C4BPA – Complement component 4 binding protein alpha, Felis catus [M3WJK3]

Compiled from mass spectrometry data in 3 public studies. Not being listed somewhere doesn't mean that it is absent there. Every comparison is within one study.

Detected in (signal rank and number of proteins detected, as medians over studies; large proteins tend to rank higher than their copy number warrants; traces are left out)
blood serum: rank 34 of 1600 (1 study)
oocytes: rank 1500 of 3200 (1 study)

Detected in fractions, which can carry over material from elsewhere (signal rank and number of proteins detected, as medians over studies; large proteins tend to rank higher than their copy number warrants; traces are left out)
blood plasma, extracellular vesicles: rank 29 of 120 (1 study)